## Staphylococcus aureus glcB (PTS system glucoside-specific EIICBA component)

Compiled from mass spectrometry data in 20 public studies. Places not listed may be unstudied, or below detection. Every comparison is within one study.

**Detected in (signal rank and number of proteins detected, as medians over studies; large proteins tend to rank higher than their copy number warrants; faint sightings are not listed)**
- cultured cells — #540 of 1400 (18 studies, middle half 430 to 700)

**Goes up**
- A549 cell infection environment vs TSB medium [ciprofloxacin-resistant Staphylococcus aureus (strain NCTC 8325 background)]: 2.1× (n=3)
- A549 cell infection environment vs TSB medium [ciprofloxacin-sensitive Staphylococcus aureus (strain NCTC 8325 background)]: 1.7× (n=3)
- monensin-resistant mutant 2 vs susceptible parent strain [Staphylococcus aureus USA300 JE2 strains grown in Mueller-Hinton broth]: 1.4× (n=2)
- growth on bovine serum vs growth on BHI [Staphylococcus aureus JE2 (MRSA) cultures grown on agar]: 2.7× (n=5)
- growth in milk vs growth on BHI [Staphylococcus aureus JE2 (MRSA) cultures grown on agar]: 2.1× (n=5)

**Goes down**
- crizotinib (0.5x MIC, 2 h) vs untreated [S. aureus Newman cultured in TSB]: 2.5× (n=3)
- 3.13 µM I16 vs DMSO, stationary phase [Staphylococcus aureus NCTC 8325 cultures in stationary growth phase]: 2.2× (n=3)
- 500 µM 2,2-dipyridyl (6 h) vs untreated [Staphylococcus aureus USA300 LAC wild-type cells grown in TSB]: 2.1× (n=3)
- cefazolin (16 µg/mL) vs untreated [Staphylococcus aureus USA300 JE2 cultures in BHI broth]: 2× (n=3)